**PGA (Pepsin A) in Sus scrofa**

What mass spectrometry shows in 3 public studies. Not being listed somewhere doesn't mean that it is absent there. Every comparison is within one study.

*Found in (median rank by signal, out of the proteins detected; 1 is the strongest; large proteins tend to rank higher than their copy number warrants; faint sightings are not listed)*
• stomach pylorus: no. 120 of 3000 (1 study)
• stomach fundus: no. 280 of 2400 (1 study)

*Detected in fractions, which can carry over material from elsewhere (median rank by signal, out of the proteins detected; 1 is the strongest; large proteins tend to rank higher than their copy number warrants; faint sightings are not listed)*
• gastric parietal cells, stimulation-associated vesicles: no. 10 of 2400 (1 study)
• gastric parietal cells, tubulovesicles: no. 46 of 2400 (1 study)
• stomach, decellularized extracellular matrix: no. 30 of 660 (1 study)